Uncharacterized protein (At2g42310) in Arabidopsis thaliana

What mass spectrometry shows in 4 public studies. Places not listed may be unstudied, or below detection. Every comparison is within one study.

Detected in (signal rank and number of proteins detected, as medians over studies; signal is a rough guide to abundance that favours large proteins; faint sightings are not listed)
- whole plant — no. 2700 of 4300 (1 study)

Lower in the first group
- 10 mM KNO3 vs 1 mM KNO3, in Col-0 wild type — roots of 11-day-old Arabidopsis thaliana seedlings — 3.8× (n=4)
- 24 h white light vs 0 h (etiolated) — whole seedlings of Arabidopsis thaliana Col-0 grown 3 days in the dark — 1.6× (n=3)

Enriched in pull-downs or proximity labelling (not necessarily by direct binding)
- MTF BirA mitochondrial pull-down vs wild-type control pull-down — streptavidin pull-downs of mitochondria from Arabidopsis thaliana root cell cultures — 2.1× (n=3)